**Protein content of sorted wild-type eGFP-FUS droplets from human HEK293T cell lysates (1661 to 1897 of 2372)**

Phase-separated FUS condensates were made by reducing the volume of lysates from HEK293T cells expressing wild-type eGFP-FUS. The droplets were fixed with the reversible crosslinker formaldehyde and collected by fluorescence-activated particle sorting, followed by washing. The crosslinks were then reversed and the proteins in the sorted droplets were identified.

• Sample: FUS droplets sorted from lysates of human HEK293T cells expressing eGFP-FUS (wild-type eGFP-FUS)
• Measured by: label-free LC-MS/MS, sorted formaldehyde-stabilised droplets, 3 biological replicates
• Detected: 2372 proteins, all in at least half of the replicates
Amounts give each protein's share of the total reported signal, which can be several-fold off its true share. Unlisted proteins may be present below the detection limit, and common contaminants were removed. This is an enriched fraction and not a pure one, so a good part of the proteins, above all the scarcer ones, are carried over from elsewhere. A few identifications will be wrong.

1661. SDF2L1, Stromal cell-derived factor 2-like protein 1 [16 ppm, usual location: endoplasmic reticulum]
1662. NIP7, 60S ribosome subunit biogenesis protein NIP7 homolog [16 ppm, usual location: nucleus and nucleolus]
1663. PKN1, Serine/threonine-protein kinase N1 [16 ppm, usual location: cytoplasm and nucleus]
1664. AURKB, Aurora kinase B [16 ppm, usual location: nucleus and chromosome]
1665. EIF2AK2, Interferon-induced, double-stranded RNA-activated protein kinase [16 ppm, usual location: cytoplasm and nucleus]
1666. BLMH, Bleomycin hydrolase [16 ppm, usual location: cytoplasm and cytoplasmic granule]
1667. PIGU, GPI-anchor transamidase component PIGU [16 ppm, usual location: endoplasmic reticulum]
1668. NMD3, 60S ribosomal export protein NMD3 [16 ppm, usual location: cytoplasm and nucleus]
1669. DCPS, m7GpppX diphosphatase [16 ppm, usual location: cytoplasm and nucleus]
1670. CDC42BPA, Serine/threonine-protein kinase MRCK alpha [16 ppm, usual location: cytoplasm and cell projection]
1671. RANBP3, Ran-binding protein 3 [16 ppm, detected in 2 of 3, usual location: cytoplasm and nucleus]
1672. EIF4E2, Eukaryotic translation initiation factor 4E type 2 [16 ppm, usual location: cytoplasm and p-body]
1673. TMED3, Transmembrane emp24 domain-containing protein 3 [16 ppm, usual location: endoplasmic reticulum and Golgi]
1674. NCAPG2, Condensin-2 complex subunit G2 [16 ppm, usual location: nucleus]
1675. CCNB1, G2/mitotic-specific cyclin-B1 [16 ppm, usual location: cytoplasm and nucleus]
1676. KDM5C, Lysine-specific demethylase 5C [16 ppm, usual location: nucleus]
1677. MRPL9, Large ribosomal subunit protein bL9m [15 ppm, usual location: mitochondrion]
1678. H1-10, Histone H1.10 [15 ppm, usual location: nucleus and chromosome]
1679. KDM5A, Lysine-specific demethylase 5A [15 ppm, usual location: nucleus and nucleolus]
1680. NDE1, Nuclear distribution protein nudE homolog 1 [15 ppm, usual location: cytoplasm and cytoskeleton]
1681. SCO1, Protein SCO1 homolog, mitochondrial [15 ppm, usual location: mitochondrion]
1682. NAA50, N-alpha-acetyltransferase 50 [15 ppm, usual location: cytoplasm and nucleus]
1683. NDUFS7, NADH dehydrogenase [ubiquinone] iron-sulfur protein 7, mitochondrial [15 ppm, detected in 2 of 3, usual location: mitochondrion]
1684. CENPF, Centromere protein F [15 ppm, usual location: cytoplasm and perinuclear region]
1685. ECI2, Enoyl-CoA delta isomerase 2 [15 ppm, usual location: mitochondrion and peroxisome]
1686. NPM3, Nucleoplasmin-3 [15 ppm, usual location: nucleus and nucleolus]
1687. UBE2S, Ubiquitin-conjugating enzyme E2 S [15 ppm]
1688. THUMPD1, THUMP domain-containing protein 1 [15 ppm]
1689. RFC4, Replication factor C subunit 4 [15 ppm, detected in 2 of 3, usual location: nucleus]
1690. RAP2C, Ras-related protein Rap-2c [15 ppm, usual location: cytoplasm and recycling endosome membrane]
1691. CDC42BPB, Serine/threonine-protein kinase MRCK beta [15 ppm, usual location: cytoplasm and cell membrane]
1692. KIF23, Kinesin-like protein KIF23 [15 ppm, usual location: nucleus and cytoplasm]
1693. EPB41L2, Band 4.1-like protein 2 [15 ppm, usual location: cytoplasm and cytoskeleton]
1694. RALY, RNA-binding protein Raly [15 ppm, usual location: nucleus]
1695. MAPK14, Mitogen-activated protein kinase 14 [15 ppm, usual location: cytoplasm and nucleus]
1696. NELFB, Negative elongation factor B [15 ppm, usual location: nucleus]
1697. CNDP2, Cytosolic non-specific dipeptidase [15 ppm, usual location: cytoplasm]
1698. STAT3, Signal transducer and activator of transcription 3 [15 ppm, usual location: cytoplasm and nucleus]
1699. YME1L1, ATP-dependent zinc metalloprotease YME1L1 [15 ppm, usual location: mitochondrion]
1700. MRPL24, Large ribosomal subunit protein uL24m [15 ppm, usual location: mitochondrion]
1701. USP34, Ubiquitin carboxyl-terminal hydrolase 34 [15 ppm]
1702. FKBP5, Peptidyl-prolyl cis-trans isomerase FKBP5 [15 ppm, usual location: cytoplasm and nucleus]
1703. SRP9, Signal recognition particle 9 kDa protein [15 ppm, usual location: cytoplasm]
1704. OSBP, Oxysterol-binding protein 1 [15 ppm, usual location: cytoplasm and cytosol]
1705. DBN1, Drebrin [15 ppm, usual location: cytoplasm and cell projection]
1706. ATP2B1, Plasma membrane calcium-transporting ATPase 1 [15 ppm, usual location: cell membrane and basolateral cell membrane]
1707. UBLCP1, Ubiquitin-like domain-containing CTD phosphatase 1 [15 ppm, usual location: nucleus]
1708. CLPTM1L, Lipid scramblase CLPTM1L [15 ppm, usual location: endoplasmic reticulum]
1709. DCP1A, mRNA-decapping enzyme 1A [15 ppm, usual location: cytoplasm and p-body]
1710. MRPS5, Small ribosomal subunit protein uS5m [15 ppm, usual location: mitochondrion]
1711. CTNNB1, Catenin beta-1 [15 ppm, usual location: cytoplasm and nucleus]
1712. CHAF1B, Chromatin assembly factor 1 subunit B [15 ppm, usual location: nucleus and cytoplasm]
1713. SCAF8, SR-related and CTD-associated factor 8 [15 ppm, usual location: nucleus]
1714. PPP2R5D, Serine/threonine-protein phosphatase 2A 56 kDa regulatory subunit delta isoform [14 ppm, usual location: cytoplasm and nucleus]
1715. DYNLL1, Dynein light chain 1, cytoplasmic [14 ppm, usual location: cytoplasm and cytoskeleton]
1716. SH3GL1, Endophilin-A2 [14 ppm, usual location: cytoplasm and early endosome membrane]
1717. SCAMP2, Secretory carrier-associated membrane protein 2 [14 ppm, detected in 2 of 3, usual location: Golgi and recycling endosome membrane]
1718. DIMT1, Dimethyladenosine transferase [14 ppm, usual location: nucleus and nucleoplasm]
1719. IMPA1, Inositol monophosphatase 1 [14 ppm, usual location: cytoplasm]
1720. MT-ND4, NADH-ubiquinone oxidoreductase chain 4 [14 ppm, usual location: mitochondrion]
1721. UBE2E2, Ubiquitin-conjugating enzyme E2 E2 [14 ppm]
1722. RPIA, Ribose-5-phosphate isomerase [14 ppm, detected in 2 of 3]
1723. IFT172, Intraflagellar transport protein 172 homolog [14 ppm, usual location: cell projection and cilium]
1724. SARNP, SAP domain-containing ribonucleoprotein [14 ppm, usual location: nucleus]
1725. ALG5, Dolichyl-phosphate beta-glucosyltransferase [14 ppm, usual location: endoplasmic reticulum]
1726. SERPINB6, Serpin B6 [14 ppm, usual location: cytoplasm]
1727. FAU, Ubiquitin-like FUBI-ribosomal protein eS30 fusion protein [14 ppm, usual location: cytoplasm and nucleus]
1728. OSBPL8, Oxysterol-binding protein-related protein 8 [14 ppm, usual location: endoplasmic reticulum and nucleus]
1729. PRPS2, Ribose-phosphate pyrophosphokinase 2 [14 ppm]
1730. EMC7, Endoplasmic reticulum membrane protein complex subunit 7 [14 ppm, usual location: endoplasmic reticulum]
1731. GATAD2B, Transcriptional repressor p66-beta [14 ppm, usual location: nucleus and chromosome]
1732. NAPA, Alpha-soluble NSF attachment protein [14 ppm, usual location: cell membrane]
1733. PPT1, Palmitoyl-protein thioesterase 1 [14 ppm, usual location: lysosome and secreted]
1734. VPS13A, Intermembrane lipid transfer protein VPS13A [14 ppm, usual location: mitochondrion and endoplasmic reticulum]
1735. MYG1, MYG1 exonuclease [14 ppm, usual location: nucleus and nucleoplasm]
1736. RGPD3, RanBP2-like and GRIP domain-containing protein 3 [14 ppm]
1737. SLIRP, SRA stem-loop-interacting RNA-binding protein, mitochondrial [14 ppm, usual location: mitochondrion and nucleus]
1738. EHD1, EH domain-containing protein 1 [14 ppm, detected in 2 of 3, usual location: recycling endosome membrane and early endosome membrane]
1739. GCFC2, Intron Large complex component GCFC2 [14 ppm, usual location: nucleus and nucleoplasm]
1740. ARPC1A, Actin-related protein 2/3 complex subunit 1A [14 ppm, usual location: cytoplasm and cytoskeleton]
1741. AHCYL1/AHCYL2, S-adenosylhomocysteine hydrolase-like protein 1 [14 ppm, usual location: endoplasmic reticulum and cytoplasm]
1742. PPHLN1, Periphilin-1 [14 ppm, usual location: nucleus and cytoplasm]
1743. PC, Pyruvate carboxylase, mitochondrial [14 ppm, usual location: mitochondrion]
1744. ALDOC, Fructose-bisphosphate aldolase C [14 ppm]
1745. TKFC, Triokinase/FMN cyclase [14 ppm]
1746. UAP1, UDP-N-acetylhexosamine pyrophosphorylase [14 ppm, usual location: cytoplasm and cytosol]
1747. FAM114A2, Protein FAM114A2 [14 ppm]
1748. TUBGCP2, Gamma-tubulin complex component 2 [14 ppm, usual location: cytoplasm and cytoskeleton]
1749. CTTN, Src substrate cortactin [14 ppm, usual location: cytoplasm and cytoskeleton]
1750. SCYL2, SCY1-like protein 2 [14 ppm, usual location: cytoplasmic vesicle and clathrin-coated vesicle]
1751. TRMT6, tRNA (adenine(58)-N(1))-methyltransferase non-catalytic subunit TRM6 [14 ppm, usual location: nucleus]
1752. STAT1, Signal transducer and activator of transcription 1-alpha/beta [14 ppm, usual location: cytoplasm and nucleus]
1753. FIS1, Mitochondrial fission 1 protein [13 ppm, usual location: mitochondrion and peroxisome]
1754. EMD, Emerin [13 ppm, usual location: nucleus]
1755. USP15, Ubiquitin carboxyl-terminal hydrolase 15 [13 ppm, usual location: cytoplasm and nucleus]
1756. AKAP1, A-kinase anchor protein 1, mitochondrial [13 ppm, usual location: mitochondrion]
1757. RPS6KB1, Ribosomal protein S6 kinase beta-1 [13 ppm, usual location: synapse and synaptosome]
1758. ATP5MJ, ATP synthase F(0) complex subunit j, mitochondrial [13 ppm, usual location: mitochondrion]
1759. SUGP2, SURP and G-patch domain-containing protein 2 [13 ppm, usual location: nucleus]
1760. TXN, Thioredoxin [13 ppm, usual location: nucleus and cytoplasm]
1761. KHDRBS3, KH domain-containing, RNA-binding, signal transduction-associated protein 3 [13 ppm, usual location: nucleus]
1762. MAD2L1, Mitotic spindle assembly checkpoint protein MAD2A [13 ppm, usual location: nucleus and chromosome]
1763. NOL9, Polynucleotide 5'-hydroxyl-kinase NOL9 [13 ppm, detected in 2 of 3, usual location: nucleus and nucleolus]
1764. ZCCHC8, Zinc finger CCHC domain-containing protein 8 [13 ppm, usual location: nucleus and nucleoplasm]
1765. LGALS7, Galectin-7 [13 ppm, detected in 2 of 3, usual location: cytoplasm and nucleus]
1766. EML4, Echinoderm microtubule-associated protein-like 4 [13 ppm, usual location: cytoplasm and cytoskeleton]
1767. NDUFA6, NADH dehydrogenase [ubiquinone] 1 alpha subcomplex subunit 6 [13 ppm, usual location: mitochondrion]
1768. TRMT1, tRNA (guanine(26)-N(2))-dimethyltransferase [13 ppm, usual location: mitochondrion and nucleus]
1769. CEBPZ, CCAAT/enhancer-binding protein zeta [13 ppm, usual location: nucleus]
1770. PSPH, Phosphoserine phosphatase [13 ppm, usual location: cytoplasm and cytosol]
1771. PIN1, Peptidyl-prolyl cis-trans isomerase NIMA-interacting 1 [13 ppm, usual location: nucleus and cytoplasm]
1772. NEK9, Serine/threonine-protein kinase Nek9 [13 ppm, usual location: cytoplasm and nucleus]
1773. MAD1L1, Mitotic spindle assembly checkpoint protein MAD1 [13 ppm, usual location: nucleus and chromosome]
1774. PRKAR1A, cAMP-dependent protein kinase type I-alpha regulatory subunit [13 ppm, usual location: cell membrane]
1775. DRG2, Developmentally-regulated GTP-binding protein 2 [13 ppm, usual location: nucleus and cytoplasm]
1776. PDXK, Pyridoxal kinase [13 ppm, usual location: cytoplasm and cytosol]
1777. P4HA1, Prolyl 4-hydroxylase subunit alpha-1 [13 ppm, usual location: endoplasmic reticulum]
1778. MRPL10, Large ribosomal subunit protein uL10m [13 ppm, usual location: mitochondrion]
1779. CSNK1A1, Casein kinase I isoform alpha [13 ppm, usual location: cytoplasm and cytoskeleton]
1780. ARPC3, Actin-related protein 2/3 complex subunit 3 [13 ppm, usual location: cytoplasm and cytoskeleton]
1781. STAU1, Double-stranded RNA-binding protein Staufen homolog 1 [13 ppm, usual location: cytoplasm and rough endoplasmic reticulum]
1782. CNOT9, CCR4-NOT transcription complex subunit 9 [13 ppm, usual location: nucleus and cytoplasm]
1783. BAZ2A, Bromodomain adjacent to zinc finger domain protein 2A [13 ppm, usual location: nucleus and nucleolus]
1784. SH3GLB1, Endophilin-B1 [13 ppm, usual location: cytoplasm and Golgi]
1785. MYLK, Myosin light chain kinase, smooth muscle [12 ppm, usual location: cytoplasm and cell projection]
1786. MRPS30, Large ribosomal subunit protein mL65 [12 ppm, usual location: mitochondrion]
1787. PRIM2, DNA primase large subunit [12 ppm]
1788. REEP5, Receptor expression-enhancing protein 5 [12 ppm, usual location: endoplasmic reticulum and sarcoplasmic reticulum membrane]
1789. DHCR24, Delta(24)-sterol reductase [12 ppm, usual location: endoplasmic reticulum and Golgi]
1790. TWF1, Twinfilin-1 [12 ppm, usual location: cytoplasm and cytoskeleton]
1791. WAPL, Wings apart-like protein homolog [12 ppm, usual location: nucleus and chromosome]
1792. NELFA, Negative elongation factor A [12 ppm, usual location: nucleus]
1793. MRPL3, Large ribosomal subunit protein uL3m [12 ppm, usual location: mitochondrion]
1794. DPYSL2, Dihydropyrimidinase-related protein 2 [12 ppm, usual location: cytoplasm and cytosol]
1795. PPP6R1, Serine/threonine-protein phosphatase 6 regulatory subunit 1 [12 ppm, detected in 2 of 3, usual location: cytoplasm]
1796. DHX8, ATP-dependent RNA helicase DHX8 [12 ppm, usual location: nucleus]
1797. TACO1, Translational activator of cytochrome c oxidase 1 [12 ppm, detected in 2 of 3, usual location: mitochondrion]
1798. ATP13A1, Endoplasmic reticulum transmembrane helix translocase [12 ppm, detected in 2 of 3, usual location: endoplasmic reticulum]
1799. ECH1, Delta(3,5)-Delta(2,4)-dienoyl-CoA isomerase, mitochondrial [12 ppm, usual location: mitochondrion and peroxisome]
1800. DSTN, Destrin [12 ppm, detected in 2 of 3]
1801. CSNK1E/CSNK1D, Casein kinase I isoform epsilon [12 ppm, usual location: cytoplasm and nucleus]
1802. MSH3, DNA mismatch repair protein Msh3 [12 ppm]
1803. OGDH, 2-oxoglutarate dehydrogenase complex component E1 [12 ppm, usual location: mitochondrion and nucleus]
1804. MAT2B, Methionine adenosyltransferase 2 subunit beta [12 ppm]
1805. NUTF2, Nuclear transport factor 2 [12 ppm, usual location: cytoplasm and cytosol]
1806. FABP5, Fatty acid-binding protein 5 [12 ppm, detected in 2 of 3, usual location: cytoplasm and nucleus]
1807. PUS7, Pseudouridylate synthase 7 homolog [12 ppm, detected in 2 of 3, usual location: nucleus]
1808. PSMF1, Proteasome inhibitor PI31 subunit [12 ppm, detected in 2 of 3, usual location: cytoplasm and endoplasmic reticulum]
1809. CFAP74, Cilia- and flagella-associated protein 74 [12 ppm, usual location: cytoplasm and cytoskeleton]
1810. ATAD3B, ATPase family AAA domain-containing protein 3B [12 ppm, usual location: mitochondrion]
1811. GMPPA, Mannose-1-phosphate guanylyltransferase regulatory subunit alpha [12 ppm, usual location: cytoplasm]
1812. NDRG1, Protein NDRG1 [12 ppm, detected in 2 of 3, usual location: cytoplasm and cytosol]
1813. SNW1, SNW domain-containing protein 1 [12 ppm, usual location: nucleus]
1814. MRPL23, Large ribosomal subunit protein uL23m [12 ppm, detected in 2 of 3, usual location: mitochondrion]
1815. ARFGEF1, Brefeldin A-inhibited guanine nucleotide-exchange protein 1 [12 ppm, usual location: cytoplasm and perinuclear region]
1816. VPS45, Vacuolar protein sorting-associated protein 45 [12 ppm, usual location: Golgi and endosome membrane]
1817. MAGT1, Dolichyl-diphosphooligosaccharide--protein glycosyltransferase subunit MAGT1 [12 ppm, usual location: cell membrane and endoplasmic reticulum]
1818. GAK, Cyclin-G-associated kinase [12 ppm, usual location: cytoplasm and perinuclear region]
1819. SDCBP, Syntenin-1 [12 ppm, usual location: cell junction and focal adhesion]
1820. SEPTIN9, Septin-9 [12 ppm, usual location: cytoplasm and cytoskeleton]
1821. ZMIZ1, Zinc finger MIZ domain-containing protein 1 [11 ppm, usual location: nucleus and nucleoplasm]
1822. KRI1, Protein KRI1 homolog [11 ppm]
1823. HEATR5A, HEAT repeat-containing protein 5A [11 ppm]
1824. TUBAL3, Tubulin alpha chain-like 3 [11 ppm, usual location: cytoplasm and cytoskeleton]
1825. GLG1, Golgi apparatus protein 1 [11 ppm, usual location: Golgi and cytoplasm]
1826. SCP2, Sterol carrier protein 2 [11 ppm, usual location: peroxisome and cytoplasm]
1827. NT5DC1, 5'-nucleotidase domain-containing protein 1 [11 ppm, detected in 2 of 3]
1828. TRA2A, Transformer-2 protein homolog alpha [11 ppm, detected in 2 of 3, usual location: nucleus]
1829. GRPEL1, GrpE protein homolog 1, mitochondrial [11 ppm, usual location: mitochondrion]
1830. STXBP3, Syntaxin-binding protein 3 [11 ppm, usual location: cytoplasm and cytosol]
1831. SLC25A25, Mitochondrial adenyl nucleotide antiporter SLC25A25 [11 ppm, usual location: mitochondrion]
1832. ANAPC7, Anaphase-promoting complex subunit 7 [11 ppm, usual location: cytoplasm and cytoskeleton]
1833. GPD2, Glycerol-3-phosphate dehydrogenase, mitochondrial [11 ppm, usual location: mitochondrion]
1834. POLR1B, DNA-directed RNA polymerase I subunit RPA2 [11 ppm, usual location: nucleus and nucleolus]
1835. RBM45, RNA-binding protein 45 [11 ppm, usual location: cytoplasm and nucleus]
1836. SNU13, NHP2-like protein 1 [11 ppm, usual location: nucleus and nucleolus]
1837. ACP1, Low molecular weight phosphotyrosine protein phosphatase [11 ppm, usual location: cytoplasm]
1838. SMARCB1, SWI/SNF-related matrix-associated actin-dependent regulator of chromatin subfamily B member 1 [11 ppm, usual location: nucleus]
1839. ACAA2, 3-ketoacyl-CoA thiolase, mitochondrial [11 ppm, usual location: mitochondrion]
1840. WDR12, Ribosome biogenesis protein WDR12 [11 ppm, usual location: nucleus and nucleolus]
1841. ATL3, Atlastin-3 [11 ppm, usual location: endoplasmic reticulum]
1842. MCTS1, Malignant T-cell-amplified sequence 1 [11 ppm, usual location: cytoplasm]
1843. TPM3, Tropomyosin alpha-3 chain [11 ppm, usual location: cytoplasm and cytoskeleton]
1844. HPF1, Histone PARylation factor 1 [11 ppm, usual location: chromosome and nucleus]
1845. PRXL2A, Peroxiredoxin-like 2A [11 ppm, usual location: cytoplasm and secreted]
1846. PPAT, Amidophosphoribosyltransferase [11 ppm]
1847. PTBP3, Polypyrimidine tract-binding protein 3 [11 ppm]
1848. DNAJC10, DnaJ homolog subfamily C member 10 [11 ppm, usual location: endoplasmic reticulum]
1849. ADGRL2, Adhesion G protein-coupled receptor L2 [11 ppm, detected in 2 of 3, usual location: postsynaptic cell membrane]
1850. CDC23, Cell division cycle protein 23 homolog [11 ppm]
1851. SLC25A4, ADP/ATP translocase 1 [11 ppm, usual location: mitochondrion and membrane]
1852. ACTR1B, Beta-centractin [11 ppm, usual location: cytoplasm and cytoskeleton]
1853. RAB3GAP1, Rab3 GTPase-activating protein catalytic subunit [11 ppm, usual location: cytoplasm and endoplasmic reticulum]
1854. TIMELESS, Protein timeless homolog [11 ppm, detected in 2 of 3, usual location: nucleus and chromosome]
1855. DDT/DDTL, D-dopachrome decarboxylase [11 ppm, usual location: cytoplasm]
1856. RALA, Ras-related protein Ral-A [11 ppm, usual location: cell membrane and cleavage furrow]
1857. PRKACA, cAMP-dependent protein kinase catalytic subunit alpha [11 ppm, usual location: cytoplasm and cell membrane]
1858. AFDN, Afadin [11 ppm, usual location: cell junction and adherens junction]
1859. ZNF622, Cytoplasmic 60S subunit biogenesis factor ZNF622 [11 ppm, usual location: cytoplasm and nucleus]
1860. MRPL14, Large ribosomal subunit protein uL14m [11 ppm, usual location: mitochondrion]
1861. CDS2, Phosphatidate cytidylyltransferase 2 [11 ppm, usual location: endoplasmic reticulum]
1862. CPVL, Probable serine carboxypeptidase CPVL [11 ppm]
1863. UGP2, UTP--glucose-1-phosphate uridylyltransferase [11 ppm, usual location: cytoplasm]
1864. CDKN2A, Cyclin-dependent kinase inhibitor 2A [11 ppm, usual location: cytoplasm and nucleus]
1865. CRTAP, Cartilage-associated protein [11 ppm, usual location: secreted and extracellular space]
1866. MARCKS, Myristoylated alanine-rich C-kinase substrate [11 ppm, usual location: cell membrane and cytoplasm]
1867. VKORC1L1, Vitamin K epoxide reductase complex subunit 1-like protein 1 [11 ppm, usual location: endoplasmic reticulum]
1868. UBE2I, SUMO-conjugating enzyme UBC9 [11 ppm, usual location: nucleus and cytoplasm]
1869. DOCK1, Dedicator of cytokinesis protein 1 [10 ppm, detected in 2 of 3, usual location: cytoplasm and membrane]
1870. TAF2, Transcription initiation factor TFIID subunit 2 [10 ppm, usual location: nucleus]
1871. PDCL3, Phosducin-like protein 3 [10 ppm, usual location: cytoplasm and perinuclear region]
1872. HIGD1A, HIG1 domain family member 1A, mitochondrial [10 ppm, usual location: mitochondrion]
1873. PITPNA, Phosphatidylinositol transfer protein alpha isoform [10 ppm, detected in 2 of 3, usual location: cytoplasm and nucleus]
1874. GPD1L, Glycerol-3-phosphate dehydrogenase 1-like protein [10 ppm, usual location: cytoplasm]
1875. GSK3B, Glycogen synthase kinase-3 beta [10 ppm, usual location: cytoplasm and nucleus]
1876. MRPL47, Large ribosomal subunit protein uL29m [10 ppm, usual location: mitochondrion]
1877. ARHGEF1, Rho guanine nucleotide exchange factor 1 [10 ppm, usual location: cytoplasm and membrane]
1878. BRD4, Bromodomain-containing protein 4 [10 ppm, usual location: nucleus and chromosome]
1879. EIF2B1, Translation initiation factor eIF2B subunit alpha [10 ppm, usual location: cytoplasm and cytosol]
1880. NDUFB4, NADH dehydrogenase [ubiquinone] 1 beta subcomplex subunit 4 [10 ppm, usual location: mitochondrion]
1881. STT3B, Dolichyl-diphosphooligosaccharide--protein glycosyltransferase subunit STT3B [10 ppm, usual location: endoplasmic reticulum]
1882. KIF3A, Kinesin-like protein KIF3A [10 ppm, usual location: cytoplasm and cytoskeleton]
1883. PEPD, Xaa-Pro dipeptidase [10 ppm]
1884. TTC38, Tetratricopeptide repeat protein 38 [10 ppm, detected in 2 of 3]
1885. MRPL1, Large ribosomal subunit protein uL1m [10 ppm, usual location: mitochondrion]
1886. TXLNA, Alpha-taxilin [10 ppm, detected in 2 of 3]
1887. AKAP8, A-kinase anchor protein 8 [10 ppm, usual location: nucleus and nucleolus]
1888. ELOVL1, Very long chain fatty acid elongase 1 [10 ppm, detected in 2 of 3, usual location: endoplasmic reticulum]
1889. DAXX, Death domain-associated protein 6 [10 ppm, usual location: cytoplasm and nucleus]
1890. ACBD3, Golgi resident protein GCP60 [10 ppm, usual location: Golgi and mitochondrion]
1891. FTO, Alpha-ketoglutarate-dependent dioxygenase FTO [10 ppm, usual location: nucleus and cytoplasm]
1892. NUFIP2, FMR1-interacting protein NUFIP2 [10 ppm, detected in 2 of 3, usual location: nucleus and cytoplasm]
1893. GSTM2, Glutathione S-transferase Mu 2 [9.9 ppm, usual location: cytoplasm]
1894. POLDIP2, Polymerase delta-interacting protein 2 [9.9 ppm, detected in 2 of 3, usual location: mitochondrion and nucleus]
1895. PTBP2, Polypyrimidine tract-binding protein 2 [9.9 ppm, usual location: nucleus]
1896. MEPCE, 7SK snRNA methylphosphate capping enzyme [9.9 ppm, detected in 2 of 3, usual location: nucleus]
1897. PODXL, Podocalyxin [9.9 ppm, usual location: apical cell membrane and cell projection]